**HK1 hexokinase in Equus caballus**

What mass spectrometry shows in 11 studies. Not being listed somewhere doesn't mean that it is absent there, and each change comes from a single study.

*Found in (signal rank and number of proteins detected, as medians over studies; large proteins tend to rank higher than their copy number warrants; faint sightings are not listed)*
sperm [no. 10 of 190 (2 studies, 9 to 12)]
right ventricle [no. 120 of 4600 (1 study)]
myofibroblasts [no. 330 of 3200 (1 study)]
right atrium [no. 370 of 3900 (2 studies, 94 to 640)]
left atrium [no. 380 of 3100 (3 studies, 100 to 680)]
left ventricle [no. 430 of 3600 (2 studies, 200 to 670)]
endometrium [no. 370 of 2000 (1 study)]
common digital extensor tendon [no. 570 of 3800 (1 study)]
deep digital flexor tendon [no. 590 of 3900 (1 study)]
dental pulp [no. 290 of 880 (1 study)]
superficial digital flexor tendon [no. 740 of 4600 (1 study)]
articular cartilage [no. 840 of 3000 (1 study)]
yolk sac fluid [no. 450 of 660 (1 study)]